Title: SDS23, Protein SDS23 in Saccharomyces cerevisiae [P53172]

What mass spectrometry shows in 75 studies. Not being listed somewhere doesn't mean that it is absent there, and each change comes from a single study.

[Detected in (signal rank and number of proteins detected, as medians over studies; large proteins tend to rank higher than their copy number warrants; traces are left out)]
* meiotic cells | rank 820 of 2600 (1 study)
* cultured cells | rank 1200 of 3300 (66 studies, middle half 1000 to 1500)
* colonies | rank 1300 of 2500 (1 study)

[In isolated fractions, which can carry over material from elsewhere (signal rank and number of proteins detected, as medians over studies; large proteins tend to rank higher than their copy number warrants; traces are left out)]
* cultured cells, soluble fraction | rank 590 of 2100 (1 study)
* cultured cells, cytosol | rank 650 of 2600 (1 study)
* cultured cells, carbonate-washed membranes | rank 800 of 2900 (1 study)

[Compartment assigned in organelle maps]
* cytosol | yeast cells

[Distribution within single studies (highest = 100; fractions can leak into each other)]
* fractions of cultured cells: cytosol 100, 24,000 g pellet 30, 1,000 g pellet 25, 12,000 g pellet 22, down to 78,000 g pellet 18

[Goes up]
* 46 °C for 30 min vs 25 °C, in soluble fraction of Saccharomyces cerevisiae cultures: 1.8x (n=3)
* Hsf1 depletion with Msn2/Msn4 deletion vs wild type, at 37 °C for 60 min, in Saccharomyces cerevisiae cells: 3.3x (n=3)
* 41°C for 4 h vs 25°C, in wild-type, in Saccharomyces cerevisiae BY4741 cells grown in YPD: 1.5x (n=3)
* desiccated and rehydrated soluble fraction vs total lysate, in clarified lysate of Saccharomyces cerevisiae BY4742 cells from log-phase culture: 1.7x (n=3)
* ethanol vs glucose as carbon source, wild type, in Saccharomyces cerevisiae cells: 3.1x (n=4)
* oleate vs glucose as carbon source, in whole cells of Saccharomyces cerevisiae strain BY4741: 2.5x (n=4)

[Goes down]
* NatB catalytic subunit (naa20) knockout vs wild type, both in synthetic complete medium at 30 °C, in BY4741 yeast cells: 2.1x (n=4)

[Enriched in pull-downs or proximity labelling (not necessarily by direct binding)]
* microcystin-LR beads (rapamycin-treated cells) vs empty beads, in pull-downs from Saccharomyces cerevisiae cell lysates: 2.5x (n=3)
* microcystin-LR beads (exponentially growing cells) vs empty beads, in pull-downs from Saccharomyces cerevisiae cell lysates: 2.9x (n=3)
* Phb2-FLAG pull-down vs untagged wild-type control, LDS elution, in anti-FLAG pull-downs from lysed mitochondria of Saccharomyces cerevisiae: 3.1x (n=3)

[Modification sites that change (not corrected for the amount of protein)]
* S46 phosphorylation (P53172): nitrogen starvation vs exponential growth, wild type, in Saccharomyces cerevisiae wild-type cells grown in synthetic dextrose complete medium: 2.5x lower (n=6)
* S56 phosphorylation (P53172): nitrogen starvation vs exponential growth, wild type, in Saccharomyces cerevisiae wild-type cells grown in synthetic dextrose complete medium: 1.8x lower (n=6)
* S9 phosphorylation (P53172): starvation vs exponential growth, in Saccharomyces cerevisiae BY4741 cells: 3.7x higher (n=2)